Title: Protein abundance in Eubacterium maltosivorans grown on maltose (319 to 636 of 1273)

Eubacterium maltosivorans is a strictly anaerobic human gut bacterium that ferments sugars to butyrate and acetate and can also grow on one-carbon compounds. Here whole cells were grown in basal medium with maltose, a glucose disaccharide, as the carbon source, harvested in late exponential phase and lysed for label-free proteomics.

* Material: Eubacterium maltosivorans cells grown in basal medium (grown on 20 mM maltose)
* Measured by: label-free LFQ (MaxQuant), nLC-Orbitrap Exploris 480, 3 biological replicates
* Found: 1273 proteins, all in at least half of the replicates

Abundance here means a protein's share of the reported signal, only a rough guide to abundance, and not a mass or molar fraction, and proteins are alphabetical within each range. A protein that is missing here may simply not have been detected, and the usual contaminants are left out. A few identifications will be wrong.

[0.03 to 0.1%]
* L-serine ammonia-lyase, iron-sulfur-dependent, subunit alpha (QCT69783.1)
* ribulokinase (QCT69802.1)
* hypothetical protein CPZ25_000335 (QCT69812.1)
* hypothetical protein CPZ25_000380 (QCT69820.1)
* DegV family protein (QCT69827.1)
* polyphosphate:AMP phosphotransferase (QCT69941.1)
* acetyl-CoA carboxylase biotin carboxylase subunit (QCT70002.1)
* 3-oxoacyl-[acyl-carrier-protein] reductase (QCT70009.1)
* hypothetical protein CPZ25_001390 (QCT70016.1)
* ribosome biogenesis GTPase Der (QCT70024.1)
* fumarate hydratase (QCT70073.1)
* electron transfer flavoprotein subunit alpha (QCT70180.1)
* nitroreductase family protein (QCT70253.1)
* indolepyruvate oxidoreductase subunit beta (QCT70293.1)
* glutamate 5-kinase (QCT70299.1)
* galactosyldiacylglycerol synthase (QCT70301.1)
* acetylornithine transaminase (QCT70393.1)
* pirin family protein (QCT70480.1)
* oleate hydratase (QCT70556.1)
* OsmC family peroxiredoxin (QCT70768.1)
* SPFH/Band 7/PHB domain protein (QCT70770.1)
* aminopeptidase (QCT70792.1)
* uracil phosphoribosyltransferase (QCT70877.1)
* DUF362 domain-containing protein (QCT70886.1)
* flavin reductase (QCT70900.1)
* dihydroxy-acid dehydratase (QCT70902.1)
* endonuclease MutS2 (QCT70990.1)
* hypothetical protein CPZ25_006630 (QCT71013.1)
* Stk1 family PASTA domain-containing Ser/Thr kinase (QCT71021.1)
* cell division protein SepF (QCT71038.1)
* fructose-1,6-bisphosphate aldolase, class II (QCT71137.1)
* thymidylate synthase (FAD) (QCT71147.1)
* ferrous iron transport protein B (QCT71212.1)
* DNA-binding response regulator (QCT71226.1)
* hypothetical protein CPZ25_007985 (QCT71270.1)
* bifunctional phosphoribosylaminoimidazolecarboxamide formyltransferase/IMP cyclohydrolase PurH (QCT71317.1)
* MurR/RpiR family transcriptional regulator (QCT71343.1)
* cysteine desulfurase NifS (QCT71456.1)
* Ppx/GppA family phosphatase (QCT71489.1)
* ribose-phosphate pyrophosphokinase (QCT71498.1)
* amino acid ABC transporter ATP-binding protein (QCT71578.1)
* aconitate hydratase (QCT71603.1)
* carbamoyl-phosphate synthase large subunit (QCT71616.1)
* adenylosuccinate synthase (QCT71618.1)
* rhodanese-like domain-containing protein (QCT71699.1)
* adenylate kinase (QCT71718.1)
* type Z 30S ribosomal protein S14 (QCT71726.1)
* histidine--tRNA ligase (QCT71749.1)
* GntR family transcriptional regulator (QCT71753.1)
* hypothetical protein CPZ25_010655 (QCT71766.1)
* phosphate propanoyltransferase (QCT71772.1)
* CTP synthase (QCT71795.1)
* D-alanine--D-alanine ligase (QCT71811.1)
* phosphoenolpyruvate hydrolase family protein (QCT71883.1)
* phosphomethylpyrimidine synthase ThiC (QCT71885.1)
* nicotinate-nucleotide--dimethylbenzimidazole phosphoribosyltransferase (QCT71887.1)
* radical SAM protein (QCT71890.1)
* glutamine-hydrolyzing GMP synthase (QCT71916.1)
* sugar ABC transporter substrate-binding protein (QCT72006.1)
* (4Fe-4S)-binding protein (QCT72045.1)
* hypothetical protein CPZ25_012525 (QCT72111.1)
* stage 0 sporulation protein (QCT72213.1)
* Hsp33 family molecular chaperone HslO (QCT72229.1)
* hypothetical protein CPZ25_013195 (QCT72240.1)
* DNA polymerase III subunit beta (QCT72253.1)
* type I-B CRISPR-associated protein Cas8b/Csh1 (QCT72393.1)
* UDP-N-acetylglucosamine 1-carboxyvinyltransferase (QCT72404.1)
* HAD-IIA family hydrolase (QCT72418.1)
* triose-phosphate isomerase (QCT72492.1)
* ABC transporter substrate-binding protein (QCT72529.1)
* hypothetical protein CPZ25_014835 (QCT72549.1)
* dihydrofolate reductase (QCT72610.1)
* Asp23/Gls24 family envelope stress response protein (QCT72643.1)
* phosphomannomutase/phosphoglucomutase (QCT72662.1)
* bifunctional glutamate--cysteine ligase GshA/glutathione synthetase GshB (QCT72748.1)
* hypothetical protein CPZ25_016400 (QCT72834.1)
* DUF2207 domain-containing protein (QCT72853.1)
* glutamate-1-semialdehyde-2,1-aminomutase (QCT72912.1)
* HPr family phosphocarrier protein (QCT72933.1)
* DUF948 domain-containing protein (QCT72935.1)
* hypothetical protein CPZ25_017540 (QCT73055.1)
* alcohol dehydrogenase (QCT73058.1)
* DNA helicase PcrA (QCT73059.1)
* orotate phosphoribosyltransferase (QCT73070.1)
* ABC transporter substrate-binding protein (QCT73074.1)
* GGDEF domain-containing protein (QCT73083.1)
* hypothetical protein CPZ25_017795 (QCT73086.1)
* putative manganese-dependent inorganic diphosphatase (QCT73231.1)
* anaerobic ribonucleoside triphosphate reductase (QCT73236.1)
* nickel-dependent lactate racemase (QCT73238.1)
* protein-tyrosine-phosphatase (QCT73308.1)
* molecular chaperone DnaJ (QCT73313.1)
* ATP-dependent Clp protease ATP-binding subunit ClpX (QCT73328.1)
* hypothetical protein CPZ25_019350 (QCT73382.1)
* 4-hydroxybutyrate--acetyl-CoA CoA transferase (QCT73398.1)
* aminopeptidase (QCT73519.1)
* V-ATPase E-subunit VatE (QCT73597.1)

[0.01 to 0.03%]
* L-serine ammonia-lyase, iron-sulfur-dependent, subunit beta (QCT69782.1)
* cytidine deaminase (QCT69784.1)
* hydroxyacid dehydrogenase (QCT69793.1)
* hypothetical protein CPZ25_000270 (QCT69800.1)
* sn-glycerol-1-phosphate dehydrogenase (QCT69804.1)
* hypothetical protein CPZ25_000525 (QCT69849.1)
* molybdopterin biosynthesis protein (QCT69852.1)
* cyclic pyranopterin monophosphate synthase MoaC (QCT69854.1)
* hypothetical protein CPZ25_000865 (QCT69916.1)
* cyclase family protein (QCT69934.1)
* FprA family A-type flavoprotein (QCT69935.1)
* hypothetical protein CPZ25_001005 (QCT69944.1)
* hypothetical protein CPZ25_001075 (QCT69955.1)
* acetyl-CoA carboxylase biotin carboxyl carrier protein (QCT70001.1)
* acetyl-CoA carboxylase carboxyltransferase subunit beta (QCT70003.1)
* acetyl-CoA carboxylase carboxyltransferase subunit alpha (QCT70004.1)
* ketoacyl-ACP synthase III (QCT70005.1)
* ABC transporter ATP-binding protein (QCT70017.1)
* MacB protein (QCT70018.1)
* calcium-translocating P-type ATPase, PMCA-type (QCT70019.1)
* hypothetical protein CPZ25_001485 (QCT70035.1)
* indole-3-glycerol phosphate synthase TrpC (QCT70047.1)
* glycoside hydrolase family 25 (QCT70051.1)
* QCT70061.1
* redox-regulated ATPase YchF (QCT70065.1)
* lipoate--protein ligase (QCT70077.1)
* amino acid ABC transporter substrate-binding protein (QCT70079.1)
* amino acid ABC transporter ATP-binding protein (QCT70081.1)
* heme-binding protein (QCT70114.1)
* lactaldehyde reductase (QCT70117.1)
* 4Fe-4S dicluster domain-containing protein (QCT70143.1)
* ATP-binding protein (QCT70173.1)
* ABC transporter ATP-binding protein (QCT70176.1)
* UDP-glucose 4-epimerase GalE (QCT70291.1)
* recombinase RecA (QCT70310.1)
* transcriptional regulator (QCT70311.1)
* gfo/Idh/MocA family oxidoreductase (QCT70325.1)
* hypothetical protein CPZ25_003235 (QCT70371.1)
* basic amino acid ABC transporter substrate-binding protein (QCT70376.1)
* hypothetical protein CPZ25_003315 (QCT70387.1)
* DUF1727 domain-containing protein (QCT70408.1)
* nucleoside hydrolase (QCT70412.1)
* transcriptional repressor LexA (QCT70416.1)
* DNA-processing protein DprA (QCT70417.1)
* phenylalanine--tRNA ligase subunit alpha (QCT70419.1)
* DUF445 domain-containing protein (QCT70436.1)
* pyridoxamine kinase (QCT70530.1)
* ferredoxin (QCT70535.1)
* phenylacetate--CoA ligase family protein (QCT70569.1)
* V-type ATP synthase subunit B (QCT70602.1)
* QCT70606.1
* QCT70607.1
* hypothetical protein CPZ25_004470 (QCT70608.1)
* molybdate ABC transporter substrate-binding protein (QCT70609.1)
* molybdopterin-binding protein (QCT70613.1)
* YgeY family selenium metabolism-linked hydrolase (QCT70625.1)
* putative selenate reductase subunit YgfK (QCT70629.1)
* selenium-dependent xanthine dehydrogenase (QCT70631.1)
* heavy metal translocating P-type ATPase (QCT70633.1)
* NimC/NimA family protein (QCT70646.1)
* 30S ribosome-binding factor RbfA (QCT70661.1)
* type I DNA topoisomerase (QCT70673.1)
* amidophosphoribosyltransferase (QCT70677.1)
* diaminopimelate decarboxylase (QCT70688.1)
* undecaprenyldiphospho-muramoylpentapeptide beta-N-acetylglucosaminyltransferase (QCT70696.1)
* UDP-N-acetylmuramoyl-L-alanine--D-glutamate ligase (QCT70698.1)
* PASTA domain-containing protein (QCT70701.1)
* 16S rRNA (cytosine(1402)-N(4))-methyltransferase RsmH (QCT70703.1)
* arylesterase (QCT70709.1)
* nickel ABC transporter, nickel/metallophore periplasmic binding protein (QCT70743.1)
* ATP-dependent metallopeptidase FtsH/Yme1/Tma family protein (QCT70760.1)
* RnfABCDGE type electron transport complex subunit G (QCT70789.1)
* DNA mismatch repair protein MutS (QCT70803.1)
* phosphate ABC transporter ATP-binding protein (QCT70893.1)
* cytidylate kinase-like family protein (QCT70897.1)
* hypothetical protein CPZ25_006050 (QCT70908.1)
* endopeptidase La (QCT70912.1)
* ferrous iron transport protein A (QCT70919.1)
* lactoylglutathione lyase (QCT70967.1)
* transcriptional repressor (QCT70989.1)
* U32 family peptidase (QCT70991.1)
* flavodoxin (QCT71004.1)
* zinc metallopeptidase (QCT71025.1)
* DNA-directed RNA polymerase subunit omega (QCT71029.1)
* guanylate kinase (QCT71030.1)
* phosphomethylpyrimidine synthase ThiC (QCT71050.1)
* dihydropteroate synthase (QCT71135.1)
* [FeFe] hydrogenase H-cluster radical SAM maturase HydG (QCT71143.1)
* hypothetical protein CPZ25_007340 (QCT71146.1)
* flavodoxin family protein (QCT71185.1)
* excinuclease ABC subunit UvrA (QCT71216.1)
* peptidase (QCT71222.1)
* capsular biosynthesis protein (QCT71236.1)
* FAD-dependent oxidoreductase (QCT71245.1)
* aspartate kinase (QCT71254.1)
* aminoacyl-histidine dipeptidase (QCT71268.1)
* ABC transporter permease (QCT71300.1)
* adenylosuccinate lyase (QCT71303.1)
* phosphoribosylamine--glycine ligase (QCT71316.1)
* alanine:cation symporter family protein (QCT71346.1)
* YvcK family protein (QCT71355.1)
* UDP-N-acetylmuramate dehydrogenase (QCT71358.1)
* glutamine-hydrolyzing GMP synthase (QCT71381.1)
* thiamine pyrophosphate-dependent dehydrogenase E1 component subunit alpha (QCT71386.1)
* pyridoxal phosphate-dependent aminotransferase (QCT71396.1)
* DUF3578 domain-containing protein (QCT71405.1)
* endolytic transglycosylase MltG (QCT71444.1)
* IreB family regulatory phosphoprotein (QCT71450.1)
* hypothetical protein CPZ25_008960 (QCT71453.1)
* bifunctional UDP-N-acetylglucosamine diphosphorylase/glucosamine-1-phosphate N-acetyltransferase GlmU (QCT71499.1)
* ATP-dependent helicase (QCT71573.1)
* amino acid ABC transporter permease (QCT71579.1)
* hypothetical protein CPZ25_009675 (QCT71581.1)
* glycosyltransferase (QCT71585.1)
* 1,4-alpha-glucan branching protein GlgB (QCT71607.1)
* carbamoyl-phosphate synthase small subunit (QCT71617.1)
* peptidoglycan-binding protein (QCT71644.1)
* class I SAM-dependent methyltransferase (QCT71666.1)
* translational GTPase TypA (QCT71701.1)
* preprotein translocase subunit SecY (QCT71719.1)
* 23S rRNA (guanosine(2251)-2-O)-methyltransferase RlmB (QCT71747.1)
* uracil-DNA glycosylase (QCT71756.1)
* MoxR family ATPase (QCT71760.1)
* cob(I)yrinic acid a,c-diamide adenosyltransferase (QCT71768.1)
* DNA-binding response regulator (QCT71781.1)
* histidine kinase (QCT71782.1)
* Cna B-type domain-containing protein (QCT71796.1)
* UDP-glucose/GDP-mannose dehydrogenase family protein (QCT71816.1)
* threonylcarbamoyl-AMP synthase (QCT71818.1)
* type 1 glutamine amidotransferase (QCT71839.1)
* aspartate carbamoyltransferase (QCT71847.1)
* molecular chaperone HtpG (QCT71866.1)
* transaldolase (QCT71869.1)
* B12 lower ligand biosynthesis ThiC-like protein BzaB (QCT71886.1)
* alpha/beta hydrolase (QCT71891.1)
* linear amide C-N hydrolase (QCT71923.1)
* histidinol dehydrogenase (QCT72018.1)
* histidinol-phosphate transaminase (QCT72019.1)
* imidazole glycerol phosphate synthase subunit HisF (QCT72023.1)
* bifunctional phosphoribosyl-AMP cyclohydrolase/phosphoribosyl-ATP diphosphatase HisIE (QCT72024.1)
* aldehyde:ferredoxin oxidoreductase (QCT72041.1)
* electron transfer flavoprotein beta subunit/FixA family protein (QCT72054.1)
* DUF348 domain-containing protein (QCT72080.1)
* hypothetical protein CPZ25_012390 (QCT72086.1)
* lactate dehydrogenase (QCT72128.1)
* hydroxyacid dehydrogenase (QCT72135.1)
* methionine--tRNA ligase (QCT72222.1)
* pyridoxal 5-phosphate synthase lyase subunit PdxS (QCT72231.1)
* 30S ribosomal protein S6 (QCT72236.1)
* ParB/RepB/Spo0J family partition protein (QCT72241.1)
* ParB/RepB/Spo0J family partition protein (QCT72243.1)
* ribulose-phosphate 3-epimerase (QCT72259.1)
* PTS galactitol transporter subunit IIB (QCT72260.1)
* FAD-binding protein (QCT72282.1)
* F420-0--gamma-glutamyl ligase (QCT72411.1)
* HPr family phosphocarrier protein (QCT72423.1)
* hypothetical protein CPZ25_014185 (QCT72430.1)
* fructose-bisphosphatase class III (QCT72452.1)
* RNA degradosome polyphosphate kinase (QCT72482.1)
* amino acid adenylation domain-containing protein (QCT72522.1)
* glutamine--fructose-6-phosphate transaminase (isomerizing) (QCT72580.1)
* RNA-binding transcriptional accessory protein (QCT72599.1)
* NOL1/NOP2/sun family putative RNA methylase (QCT72603.1)
* class II aldolase/adducin family protein (QCT72612.1)
* 3-deoxy-7-phosphoheptulonate synthase (QCT72646.1)
* ABC transporter permease (QCT72656.1)
* arginine deiminase (QCT72657.1)
* DegV family protein (QCT72692.1)
* hypothetical protein CPZ25_015925 (QCT72749.1)
* patatin family protein (QCT72750.1)
* hypothetical protein CPZ25_016535 (QCT72860.1)
* chorismate synthase (QCT72864.1)
* precorrin-8X methylmutase (QCT72898.1)
* YbaB/EbfC family nucleoid-associated protein (QCT72930.1)
* hypothetical protein CPZ25_017090 (QCT72969.1)
* helicase-exonuclease AddAB subunit AddA (QCT72970.1)
* DNA repair exonuclease (QCT72975.1)
* hypothetical protein CPZ25_017130 (QCT72977.1)
* NADH-quinone oxidoreductase subunit NuoE (QCT72982.1)
* bifunctional metallophosphatase/5-nucleotidase (QCT72988.1)
* 50S ribosomal protein L11 methyltransferase (QCT73035.1)
* DNA polymerase I (QCT73053.1)
* NAD-dependent DNA ligase LigA (QCT73060.1)
* nicotinate-nucleotide--dimethylbenzimidazole phosphoribosyltransferase (QCT73077.1)
* DNA topoisomerase III (QCT73091.1)
* pyrroline-5-carboxylate reductase (QCT73104.1)
* tRNA (adenosine(37)-N6)-threonylcarbamoyltransferase complex dimerization subunit type 1 TsaB (QCT73107.1)
* co-chaperone GroES (QCT73116.1)
* cobalamin synthesis protein P47K (QCT73207.1)
* tRNA guanosine(34) transglycosylase Tgt (QCT73217.1)
* fructose-6-phosphate aldolase (QCT73241.1)
* carbon monoxide dehydrogenase (QCT73252.1)
* DUF4445 domain-containing protein (QCT73253.1)
* transcription termination/antitermination protein NusG (QCT73272.1)
* nucleotide exchange factor GrpE (QCT73311.1)
* ABC transporter ATP-binding protein (QCT73325.1)
* ABC transporter ATP-binding protein (QCT73326.1)
* YihA family ribosome biogenesis GTP-binding protein (QCT73329.1)
* alpha/beta hydrolase (QCT73354.1)
* Na/Pi cotransporter family protein (QCT73379.1)
* fructose bisphosphate aldolase (QCT73384.1)
* DNA repair protein RecN (QCT73503.1)
* phosphate acyltransferase PlsX (QCT73525.1)
* 30S ribosomal protein S16 (QCT73532.1)
* 2,3,4,5-tetrahydropyridine-2,6-dicarboxylate N-acetyltransferase (QCT73567.1)
* 4-hydroxy-tetrahydrodipicolinate synthase (QCT73569.1)
* amidohydrolase (QCT73573.1)
* hypothetical protein CPZ25_000150 (QCT73578.1)
* metal-dependent transcriptional regulator (QCT73582.1)
* ribosome silencing factor (QCT73586.1)
* MBL fold metallo-hydrolase (QCT73604.1)
* glutaredoxin (QCT73607.1)
* biosynthetic-type acetolactate synthase large subunit (QCT73618.1)
* propanediol utilization protein (QCT73641.1)
* arginine--tRNA ligase (QCT73643.1)
* UPF0261 family protein (QCT73645.1)
* glutamate-5-semialdehyde dehydrogenase (QCT73677.1)
* XTP/dITP diphosphatase (QCT73689.1)
* ATP-dependent Clp endopeptidase proteolytic subunit ClpP (QCT73697.1)
* endopeptidase La (QCT73698.1)
* signal recognition particle-docking protein FtsY (QCT73705.1)